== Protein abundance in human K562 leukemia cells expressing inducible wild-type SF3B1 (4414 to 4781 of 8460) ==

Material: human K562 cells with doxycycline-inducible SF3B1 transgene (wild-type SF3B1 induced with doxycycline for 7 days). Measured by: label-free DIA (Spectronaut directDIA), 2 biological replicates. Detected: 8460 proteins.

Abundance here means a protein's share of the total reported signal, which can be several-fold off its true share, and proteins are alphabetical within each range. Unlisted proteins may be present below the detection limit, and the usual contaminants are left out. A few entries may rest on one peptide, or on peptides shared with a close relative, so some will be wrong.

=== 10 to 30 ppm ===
ABHD12
ACAD8
ACOT8
ACP2
ACTMAP
ADCY7
AFF4
AGAP3
AKR1B1
ALAS2
ALG10
AMOTL1
ANKRD27
ANKS1A
APPL1
ARHGAP45
ARID1B
ARL1
ARMC10
ARMT1
ATF2
ATG16L1
ATG2A
ATG5
ATL3
ATP7A
AUH
BAK1
BCS1L
BLOC1S1
BRAF
BRCA1
BRMS1
BRPF1
BRPF3
C19orf47
C2CD2L
C2CD6
CARD11
CBR3
CC2D1B
CCDC117
CCDC88A
CCDC90B
CCDC93
CCNC
CCNDBP1
CDC26
CDCA2
CDK5RAP1
CDYL
CEBPZOS
CENPV
CEP135
CERS6
CETN3
CHD8
CHEK2
CHKA
CIR1
CNIH4
COG1
COG2
COG3
COMMD5
COQ3
CSNK1E
CSNK1G3
CSRP1
CT47A1
CUL7
DAB2
DAPK3
DCAF16
DCAF8
DDAH2
DENND4C
DERA
DHX8
DIAPH3
DNAJB12
DOK3
DPY19L1
DSCC1
DSN1
DST
ELMOD2
ELOA
ENO3
EP400
ERGIC3
ERLEC1
EXOC6
FADS1
FAM178B
FAM241B
FAM32A
FAM50A
FBXO22
FBXO4
FERMT2
FLYWCH2
FMR1
FNBP1
GAK
GATC
GCFC2
GDPGP1
GGA1
GLB1L2
GLTP
GNE
GNG10
GOLGA7
GOLGB1
GON7
GPATCH1
GPR89A/GPR89B
GPX3
GTF2E1
GTF2H5
HAUS7
HAUS8
HECTD1
HIP1R
HMG20A
HNRNPA1L3
HOXB9
HSPG2
HYCC1
ICE1
INO80
INPP5B
IRF2BPL
ISCA2
ITPR3
ITSN1
JTB
KAT8
KCNH2
KCT2
KDM4B
KDM6A
KIF13A
KIF23
LEPROT
LGALS8
LONP2
LRCH3
LRIF1
LRRC8C
LSM5
MACO1
MAP3K7
MCCC1
MCFD2
MED12
MED27
MED29
MED8
MEF2C
METTL17
MFF
MGA
MIA2
MIB1
MICALL1
MICALL2
MICOS13
MIEF1
MIER1
MIS18A
MLLT1
MLST8
MOCS2
MON1B
MPHOSPH6
MRPL51
MSRB2
MT-ND5
MTFR1
MTMR6
MUC4
MZT2B
NAV1
NDUFA6
NEPRO
NEURL4
NFATC2
NFE2
NFKBIE
NFYB
NHSL3
NMT2
NMU
NOL12
NOMO1
NPC1
NR2C2AP
NSMAF
NT5C3B
NTHL1
OGFOD2
ORC6
OS9
PARP2
PCBD2
PCCA
PCGF2
PCNT
PDRG1
PEX1
PGM1
PHKG2
PIAS1
PIAS2
PIBF1
PIGK
PIK3CB
PJA2
PKP2
PLBD1
PLCG2
PLEKHA5
PLS3
PLSCR3
PNPLA2
PNPLA8
POGLUT3
POLR2I
POLR2M
POLR3B
PPFIA1
PPP6R2
PPT2
PRCC
PRKAB1
PRKAB2
PRMT7
PRORP
PRR11
PRR9
PSRC1
PTCD2
PTGFRN
PTPN2
PTTG1
R3HDM4
RAB12
RAB23
RAB32
RABEP1
RABIF
RAD51
RALBP1
RANBP10
RBM23
RBMS1
RCN2
REX1BD
RFC1
RFX1
RICTOR
RINT1
RIOK2
RNGTT
RP2
RPGRIP1
RTN4IP1
RXRB
SAP30
SATB2
SCRN2
SENP1
SETD1A
SFT2D3
SIGMAR1
SIKE1
SLC12A2
SLC12A4
SLC33A1
SLC35A4
SLC38A10
SLC39A7
SLC6A6
SMAD3
SMAP1
SMARCAL1
SMG1
SMG5
SMG8
SNUPN
SPART
SPATS2L
SPEN
SPNS1
SRCAP
SREK1IP1
SRGAP2
SS18
STEAP3
STIL
STK38L
STX10
STX5
STX8
STXBP1
SWAP70
SZRD1
TAF8
TANC1
TAOK2
TATDN3
TBL1X
TBP
TDRD7
TEX30
THEM4
TLE5
TLK1
TLK2
TMBIM1
TMBIM6
TMED1
TMED2
TMEM35B
TMEM38B
TMEM9
TOM1
TOPORS
TP53BP2
TPD52
TPRN
TRAPPC11
TRAPPC2/TRAPPC2B
TRAPPC9
TRBV6-1
TRIAP1
TRPC4/TRPC5
TRUB1
TSEN2
TSEN34
TSPAN13
TSSC4
TTF1
TUBGCP4
UBAC2
UBXN6
UQCC3
USP20
USP25
USP3
UXT
VEZF1
VPS72
VTI1A
WDR37
WDR6
WDR62
WIPF2
YIF1A
YTHDF1
ZCCHC9
ZFAND1
ZFYVE19
ZNF451
ZNF689
ZNHIT6